# Zea mays LOC100501647 (Hsp70-Hsp90 organizing protein 3) [C4J4W3]

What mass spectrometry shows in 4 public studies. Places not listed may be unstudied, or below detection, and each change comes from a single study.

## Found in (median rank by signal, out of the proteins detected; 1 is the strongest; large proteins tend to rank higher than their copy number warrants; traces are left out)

- root | rank 500 of 960 (1 study)
- leaf (Zea mays with Bipolaris maydis) | rank 430 of 680 (1 study)
- leaf | rank 1200 of 1700 (1 study)

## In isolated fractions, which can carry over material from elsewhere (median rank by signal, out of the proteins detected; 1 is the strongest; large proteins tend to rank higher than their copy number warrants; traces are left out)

- leaf, depleted of abundant proteins | rank 320 of 2100 (1 study)